TDG G/T mismatch-specific thymine DNA glycosylase in Homo sapiens

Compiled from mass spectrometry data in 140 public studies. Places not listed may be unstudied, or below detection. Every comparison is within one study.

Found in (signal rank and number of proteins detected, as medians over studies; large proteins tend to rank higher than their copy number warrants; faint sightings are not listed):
• iPSC-derived dopaminergic neurons  rank 1800 of 8800 (1 study)
• neurons  rank 1700 of 5800 (1 study)
• double-positive cells  rank 1800 of 5800 (1 study)
• telencephalic organoids  rank 2100 of 5900 (1 study)
• prostate cancer cells  rank 2800 of 9600 (1 study)
• MEL202 R625G-DEG cells  rank 2600 of 7900 (1 study)
• hESC-derived organoids  rank 2600 of 7200 (1 study)
• patient-derived tumoroids  rank 2800 of 6600 (1 study)
• skeletal muscle fibers  rank 2000 of 3200 (1 study)
• iPSC-derived neurons  rank 3200 of 8200 (2 studies, 2100 to 4200)
• AML cells  rank 2700 of 5700 (1 study)
• LNCaP cells  rank 3000 of 6600 (3 studies, 1500 to 4000)
• Flp-In 293 cells  rank 3300 of 7700 (1 study)
• Flp-In T-REx 293 cells  rank 3400 of 8300 (1 study)
• Kasumi-1 cells  rank 2100 of 3000 (1 study)
• MEG-01 cells  rank 3400 of 7400 (1 study)
• Ishikawa cells  rank 3300 of 6800 (1 study)
• 22Rv1 cells  rank 3200 of 6300 (4 studies, 2600 to 3600)
• induced neurons  rank 3700 of 8100 (2 studies, 2000 to 5400)
• colorectal tumor  rank 4100 of 10000 (1 study)
• HEK293 cells  rank 3900 of 8900 (6 studies, 1300 to 7600)
• MV4-11 cells  rank 3500 of 7000 (2 studies, 3200 to 3700)
• mammary epithelial and breast cancer cell lines  rank 2800 of 4300 (1 study)
• melanoma cells  rank 3700 of 7400 (1 study)
• SK-N-BE(2) cells  rank 3700 of 7600 (1 study)
• Merkel cell carcinoma xenograft tumor (Homo sapiens with Mus musculus)  rank 4500 of 11000 (1 study)
• neural progenitor cells  rank 3600 of 6700 (2 studies, 2900 to 4200)
• MCF-7 cells  rank 3700 of 6900 (10 studies, middle half 2900 to 4300)
• Ramos cells  rank 2900 of 4200 (1 study)
• MD55A3 cells  rank 3900 of 7700 (1 study)
• QBI-293 cells  rank 3800 of 7000 (1 study)
• iPSC-derived endothelial cells  rank 3700 of 6700 (1 study)
• cerebral organoids  rank 3900 of 7200 (2 studies, 3500 to 4200)
• BT-549 cells  rank 3900 of 7500 (1 study)
• A375 cells  rank 3900 of 7400 (4 studies, 3800 to 4200)
• KM12 cells  rank 3800 of 6700 (1 study)
• HAP1 cells  rank 4200 of 8100 (2 studies, 3500 to 4900)
• THP-1 cells  rank 4100 of 7100 (1 study)
• LS174T cells  rank 3800 of 6000 (1 study)
• iPSC-derived neuronal cells  rank 4500 of 7600 (1 study)
• HMy2.C1R cells  rank 4500 of 7700 (1 study)
• D283 Med cells  rank 5100 of 9600 (1 study)
• BE(2)-C cells  rank 4500 of 7400 (1 study)
• head and neck squamous cell carcinoma tumor  rank 5000 of 9200 (1 study)
• iPSC-derived neural cells  rank 4800 of 8300 (1 study)
• HCT116 cells  rank 5000 of 9000 (1 study)
• Calu-3 cells (Homo sapiens with Severe acute respiratory syndrome coronavirus 2)  rank 4600 of 7400 (1 study)
• DAOY cells  rank 4500 of 7000 (1 study)
• OPM-2 cells  rank 4800 of 8100 (1 study)
• MCF7 and T47D cells  rank 4600 of 7400 (1 study)
• K029A cells  rank 4300 of 6300 (1 study)
• HFFF-TERT fibroblasts (Homo sapiens with Human betaherpesvirus 5)  rank 4300 of 6200 (1 study)
• HEK293 Flp-In cells  rank 5000 of 8400 (1 study)
• neural stem cells  rank 5000 of 8400 (2 studies, 4600 to 5500)
• HEK293T cells  rank 5100 of 8300 (6 studies, 4200 to 6200)
• A549 cells (Homo sapiens with Simian adenovirus Y25 with Severe acute respiratory syndrome coronavirus 2)  rank 4400 of 6400 (1 study)
• iPSC-derived cardiac cells  rank 4600 of 6800 (1 study)
• lung endothelial cells  rank 5200 of 8500 (1 study)
• MM.1S cells  rank 4800 of 7000 (3 studies, 4600 to 5200)
• endothelial colony forming cells  rank 5200 of 8300 (1 study)
• WM239A cells  rank 4800 of 7200 (1 study)
• Jurkat cells  rank 5000 of 7600 (4 studies, 4300 to 5400)
• embryoid bodies  rank 4900 of 7200 (1 study)
• aortic endothelial cells  rank 5300 of 8600 (1 study)
• fibroblasts (Homo sapiens with Human betaherpesvirus 5)  rank 4800 of 6900 (1 study)
• brain endothelial cells  rank 5400 of 8500 (1 study)
• SH-SY5Y cells  rank 5700 of 9400 (3 studies, 5200 to 5700)
• medulloblastoma  rank 5300 of 8200 (1 study)
• LP-1 cells  rank 5300 of 8100 (1 study)
• Huh7 cells  rank 5800 of 9800 (3 studies, 5700 to 7500)
• iPSC-derived cardiomyocytes  rank 6200 of 11000 (1 study)
• medulloblastoma tumor  rank 5400 of 8300 (1 study)
• HUVEC  rank 5600 of 8900 (2 studies, 5100 to 6000)
• PC-3 cells  rank 5300 of 7900 (2 studies, 4700 to 5900)
• kidney endothelial cells  rank 5500 of 8500 (1 study)
• blood outgrowth endothelial cells  rank 5400 of 8300 (1 study)
• KBM-7 cells  rank 5300 of 7500 (1 study)
• A549 cells  rank 5500 of 8100 (3 studies, 4800 to 6000)
• HT-29 cells  rank 5500 of 8000 (2 studies, 4600 to 6300)
• induced pluripotent stem cells  rank 6000 of 9600 (3 studies, 3800 to 6300)
• cardiac endothelial cells  rank 5700 of 8400 (1 study)
• T-REx-293 cells  rank 5900 of 8900 (1 study)
• NCI-H660 cells  rank 6200 of 9500 (1 study)
• kidney tubular epithelial cells  rank 6200 of 9200 (1 study)
• iPSC-derived macrophages  rank 6300 of 9100 (1 study)
• 1321N1 cells  rank 7300 of 11000 (1 study)
• LS180 cells  rank 7400 of 11000 (1 study)
• MDA-MB-468 cells  rank 7500 of 11000 (1 study)

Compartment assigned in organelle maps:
• nucleus  NCI-H1568 cells, NCI-H1975 cells, NCI-H2009 cells, NCI-H727 cells, HEK293 cells
• cytosol, including cytoskeleton (UniProt gives nucleus)  HCC827 cells, NCI-H322 cells

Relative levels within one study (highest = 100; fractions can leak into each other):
• LCC2 cells 100, MCF7 cells 96, SK-BR-3 cells 85, HCC1954 cells 67, down to HCC1569 cells 46
• MCF7 cells 100, T47D cells 86, BT-20 cells 81, HCC1419 cells 79, down to HCC1143 cells 52
• SUM185PE cells 100, MDA-MB-453 cells 62, HCC1937 cells 55, HCC2157 cells 54, down to MDA-MB-468 cells 46
• ALL-PO cells 100, TALL-104 cells 78, MN-60 cells 77, COG-LL-394h cells 73, down to RPMI-8402 cells 35
• LNCaP cells 100, MCF7 cells 91
• fractions of neural stem cells: nucleus 100, cytosol 39, whole 39

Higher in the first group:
• influenza A virus infection (18 h) vs mock, in human A549 cells: 2.2x (n=3)
• EBV infection (2 days) vs uninfected, in primary B cells isolated from human peripheral blood and cultured: 2.6x (n=3)
• CD44 siRNA knockdown vs control, in human BT-20 breast cancer cells: 1.4x (n=3)
• STBD1 siRNA knockdown vs control siRNA, in human clear cell renal cell carcinoma (ccRCC) cell line cells: 2.2x (n=3)
• covalent PIN1 inhibitor CL41 vs DMSO, in cultured human cells: 1.5x (n=2)
• covalent PIN1 inhibitor CL71 vs DMSO, in cultured human cells: 1.4x (n=2)
• embryoid bodies vs iPSCs, in embryoid bodies differentiated from human hi12 iPSCs vs human hi12 induced pluripotent stem cells: 1.6x (n=3)
• embryoid body differentiation vs undifferentiated stem cells, in embryoid bodies differentiated from human HS980 embryonic stem cells vs human HS980 embryonic stem cells: 1.3x (n=3)
• CB039 (24 h) vs DMSO, in human HCT-116 colon cancer cells: 1.7x (n=4)
• heat shock vs control, in crude chromatin fraction of human HEK293 cells: 3.9x (n=3)
• heat shock followed by recovery vs control, in crude chromatin fraction of human HEK293 cells: 3.3x (n=3)
• MLN4924 (2 µM, 6 h) vs DMSO, in human HEK293T cells: 2.1x (n=3)
• MLN4924 (2 µM, 24 h) vs DMSO, in human HEK293T cells: 2.3x (n=3)
• MG132 vs DMSO in cysteine-free medium, in human HEK293T cells: quantified only in MG132 cys-free (n=4)
• MG132 (from 2 h after infection) vs no MG132, in vaccinia virus infection at 12 h, in human HFFF-TERT fibroblasts: 1.9x (n=3)
• elesclomol with CuCl2 vs vehicle (DMSO), in human HT-1080 fibrosarcoma cells: 1.4x (n=3)
• 8 uM Bortezomib (4 h) vs untreated, proliferative cells, in human IMR90 lung fibroblasts: 1.6x (n=4)
• Ngn2-induced neurons (18 days) vs hiPSCs, in human hiPSC-derived Ngn2-induced neurons vs human hiPSCs: 3.4x (n=2)
• day 4 vs day 0 of neuronal differentiation, in H9 human embryonic stem cells differentiating into induced neurons by NGN2 induction: 1.6x (n=2)
• day 6 vs day 0 of neuronal differentiation, in H9 human embryonic stem cells differentiating into induced neurons by NGN2 induction: 1.6x (n=2)
• day 8 vs day 0 of neuronal differentiation, in H9 human embryonic stem cells differentiating into induced neurons by NGN2 induction: 1.8x (n=2)
• day 10 vs day 0 of neuronal differentiation, in H9 human embryonic stem cells differentiating into induced neurons by NGN2 induction: 2x (n=2)
• day 12 vs day 0 of neuronal differentiation, in H9 human embryonic stem cells differentiating into induced neurons by NGN2 induction: 2x (n=2)
• iPSC-derived endothelial cells (day 21) vs undifferentiated iPSCs, in human iPSC-derived endothelial cells vs human induced pluripotent stem cells: 3.7x (n=3)
• day 17 of differentiation vs day 0, in human induced pluripotent stem cells differentiated into keratinocytes in culture: 1.9x (n=5)
• day 3 of neuronal differentiation vs undifferentiated iPSCs, in human KOLF2.1J iPSCs differentiated into neurons in culture: 2.6x (n=5)
• day 7 of neuronal differentiation vs undifferentiated iPSCs, in human KOLF2.1J iPSCs differentiated into neurons in culture: 3.9x (n=5)
• day 10 of neuronal differentiation vs undifferentiated iPSCs, in human KOLF2.1J iPSCs differentiated into neurons in culture: 2.8x (n=5)
• day 14 of neuronal differentiation vs undifferentiated iPSCs, in human KOLF2.1J iPSCs differentiated into neurons in culture: 2.2x (n=5); this study has 2 more such comparisons
• day 3 vs day 0 of doxycycline-induced NGN3 differentiation, in human NGN3-inducible iPSC-derived neurons (NGN3m line) differentiated in culture: 1.8x (n=3)
• day 5 vs day 0 of doxycycline-induced NGN3 differentiation, in human NGN3-inducible iPSC-derived neurons (NGN3m line) differentiated in culture: 1.7x (n=3)
• day 4 of differentiation vs day 0 iPSCs, in human Ff-I01 iPSCs differentiated into hepatocyte-like cells in 2D culture: 5.1x (n=2)
• day 7 of differentiation vs day 0 iPSCs, in human Ff-I01 iPSCs differentiated into hepatocyte-like cells in 2D culture: 3.5x (n=3)
• day 9 of differentiation vs day 0 iPSCs, in human Ff-I01 iPSCs differentiated into hepatocyte-like cells in 2D culture: 2.3x (n=3)
• day 11 of differentiation vs day 0 iPSCs, in human Ff-I01 iPSCs differentiated into hepatocyte-like cells in 2D culture: 2.3x (n=3); this study has 2 more such comparisons
• erdafitinib-resistant vs parental, in human JMSU1 bladder cancer cells: 2.3x (n=3)
• activation for 18 h vs unstimulated, in human Jurkat T cells: 1.9x (n=3)
• pitavastatin (24 h) vs DMSO, in LacZ-expressing cells, in chronically BRAF-inhibitor adapted human K029A melanoma cells: 1.7x (n=3)
• large cell neuroendocrine carcinoma vs adenocarcinoma, in early-stage non-small cell lung cancer tumours: 1.9x (n=10)
• stimulation (anti-CD3/CD28, IL-12, IL-18, 18 h) vs IL-2 only, in IL-2 expanded human MAIT cells isolated from blood and cultured: 2.8x (n=4)
• talazoparib (50 nM, 48 h) vs DMSO, in human MEL202 uveal melanoma cells with SF3B1 R625G mutation: 1.5x (n=3)
• palbociclib (24 h) vs DMSO, in human MM.1S multiple myeloma cells: 1.3x (n=2)
• RMC-7977 (24 h) vs DMSO, in human PANC-1 pancreatic cancer cells: 2.4x (n=3)
• RMC-7977 (168 h) vs DMSO, in human PANC-1 pancreatic cancer cells: 2.8x (n=3)
• VZV infection (30 h) vs uninfected, in human SK-N-BE2 neuroblastoma cells: quantified only in VZV 30 h (n=4)
• hypoxia vs normoxia, both at pH 6.4, in human SW1222 colorectal cancer cells: 2.1x (n=3)

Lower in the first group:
• A. baumannii outer membrane vesicles (100 μg/ml, 3 h) vs PBS, in human A549 lung epithelial cells: 1.4x (n=5)
• chronic heat stress 39 °C for 1 day vs 37 °C, Hsp90α knockout, in human HEK293T cells: 1.6x (n=3)
• chronic heat stress 39 °C for 1 day vs 37 °C, Hsp90β knockout, in human HEK293T cells: 2.1x (n=3)
• chronic heat stress 39 °C for 4 days vs 37 °C, Hsp90β knockout, in human HEK293T cells: 1.5x (n=3)
• DMAC1 knockout vs wild type, in human HEK293T cells: quantified only in wild type (n=3)
• NDUFAF1 knockout vs wild type, in human HEK293T cells: 1.6x (n=3)
• NDUFAF4 knockout vs wild type, in human HEK293T cells: 1.9x (n=3)
• NDUFB3 knockout vs wild type, in human HEK293T cells: 1.6x (n=3)
• DMAG-17 (3 days) vs untreated, in proliferative early-passage human IMR90 lung fibroblasts: quantified only in untreated (n=3)
• compound T (48 h) vs DMSO, in human LNCaP cells: 1.8x (n=3)
• long-term estrogen-deprived (LTED) vs parental, both serum-starved and unstimulated, in human MCF7 breast cancer cells: 1.7x (n=3)
• E14 (1 µM, 18 h) vs DMSO, in human MM.1S multiple myeloma cells: 1.8x (n=4)
• day 120 vs day 40 in hSYN1::dTomato+ neurons, in hSYN1::dTomato-positive cells FACS-sorted from telencephalic organoids grown from human H9 dual reporter stem cells: 1.7x (n=3)
• EZH2 inhibitor vs DMSO, in human OCI-Ly8 diffuse large B cell lymphoma cells: 1.6x (n=4)
• DOT1L inhibitor plus EZH2 inhibitor vs DMSO, in human OCI-Ly8 diffuse large B cell lymphoma cells: 2.1x (n=4)
• PC3 prostate cancer cells vs benign RWPE-1 cells, both in MEM, in human PC3 prostate cancer cells vs human RWPE-1 benign prostate epithelial cells: 1.9x (n=3)
• day 8 vs day 0 of neuronal induction, 2D culture, in human ReNcell neural stem cells differentiated into neurons: 2x (n=2)
• day 18 vs day 0 of neuronal induction, 2D culture, in human ReNcell neural stem cells differentiated into neurons: 2.4x (n=2)
• enlarged cells vs contact-inhibited cells, both in palbociclib for 6 days, in human RPE1 cells arrested in G1 with palbociclib: 2.4x (n=3)
• temozolomide for 3 days vs untreated, in human U251 glioblastoma cells under continuous temozolomide treatment: 2x (n=5)
• temozolomide for 6 days vs untreated, in human U251 glioblastoma cells under continuous temozolomide treatment: 1.6x (n=5)

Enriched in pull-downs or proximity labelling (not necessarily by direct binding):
• RNF4-TULIP2 pull-down vs RNF4-TULIP2-ΔGG pull-down, in Ni-NTA pull-downs of RNF4-TULIP2 constructs from human U2OS cells: quantified only in RNF4-TULIP2 (n=2)

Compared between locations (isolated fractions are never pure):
• nucleus vs whole cell input, in human neural stem cells: 2.6x higher (n=4)
• nucleus vs cytosol, in human neural stem cells: 2.6x higher (n=4)
• hSYN1::dTomato+ neurons vs SOX2::EGFP+ progenitors at day 40, in Homo sapiens: 1.9x higher (n=3)
• hSYN1::dTomato+ neurons vs SOX2::EGFP+ progenitors at day 60, in Homo sapiens: 1.8x higher (n=3)
• hSYN1::dTomato+ neurons vs SOX2::EGFP+ progenitors at day 90, in Homo sapiens: 1.8x higher (n=3)